# Amuc_1230 (Uncharacterized protein) in Akkermansia muciniphila

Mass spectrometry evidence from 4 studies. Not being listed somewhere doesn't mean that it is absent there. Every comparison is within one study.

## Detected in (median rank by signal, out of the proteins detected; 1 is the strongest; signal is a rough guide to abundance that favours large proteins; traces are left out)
  feces (Mus musculus with Bacteroides caecimuris with Akkermansia muciniphila); no. 410 of 3900 (1 study)
  cultured cells; no. 180 of 710 (3 studies, 140 to 190)

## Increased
  added Akkermansia muciniphila vs Bacteroides caecimuris alone, in control mice — feces of gnotobiotic mice colonized with Bacteroides caecimuris — quantified only in wild type, +Akkermansia (n=6)
  added Akkermansia muciniphila vs Bacteroides caecimuris alone, in Hsp60-deleted mice — feces of gnotobiotic mice colonized with Bacteroides caecimuris — quantified only in Hsp60 deletion, +Akkermansia (n=6)